# DENND5A (DENN domain containing 5A), Canis lupus

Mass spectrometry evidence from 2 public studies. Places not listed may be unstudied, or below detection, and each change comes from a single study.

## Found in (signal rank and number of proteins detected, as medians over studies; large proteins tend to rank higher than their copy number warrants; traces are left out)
- cerebrospinal fluid; no. 200 of 1000 (1 study)
- endothelial colony-forming cells; no. 4800 of 7200 (1 study)

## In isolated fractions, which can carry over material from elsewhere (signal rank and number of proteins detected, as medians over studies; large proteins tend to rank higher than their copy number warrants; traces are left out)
- cerebrospinal fluid, depleted of abundant proteins; no. 200 of 1100 (1 study)